Title: SRB5, Mediator of RNA polymerase II transcription subunit 18 in Saccharomyces cerevisiae [P32585]

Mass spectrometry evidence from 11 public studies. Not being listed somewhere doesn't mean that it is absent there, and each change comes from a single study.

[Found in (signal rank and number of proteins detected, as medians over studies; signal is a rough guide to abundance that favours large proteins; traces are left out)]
  cultured cells [rank 2600 of 4200 (10 studies, middle half 2400 to 2800)]

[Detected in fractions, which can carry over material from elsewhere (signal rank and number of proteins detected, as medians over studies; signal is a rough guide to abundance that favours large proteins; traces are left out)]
  cultured cells, soluble fraction [rank 400 of 2700 (1 study)]

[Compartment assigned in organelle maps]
  nucleus [yeast cells]